**bglH (Aryl-phospho-beta-D-glucosidase BglH) in Bacillus subtilis**

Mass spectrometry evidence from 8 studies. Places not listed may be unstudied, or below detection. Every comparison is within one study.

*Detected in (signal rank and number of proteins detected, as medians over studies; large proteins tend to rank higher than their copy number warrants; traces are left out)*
• cultured cells | #260 of 1700 (6 studies, 110 to 1000)
• spores and germinating cells | #560 of 1500 (1 study)
• pellicle biofilm | #1100 of 2500 (1 study)

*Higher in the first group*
• 3% ethanol (60 min) vs untreated, in stressosome deletion strain — Bacillus subtilis PY79 cells with clean deletion of rsbRA-rsbS and all other stressosome components — 2.3× (n=3)
• 20 h vs 8 h of biofilm growth — pellicle biofilm of Bacillus subtilis NCIB 3610 — 1.8× (n=3)
• 32 h vs 8 h of biofilm growth — pellicle biofilm of Bacillus subtilis NCIB 3610 — 3.2× (n=3)

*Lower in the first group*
• 60 min at 54 °C vs before heat shock, wild type — Bacillus subtilis cultures grown in LB medium at 37 °C — 1.6× (n=3)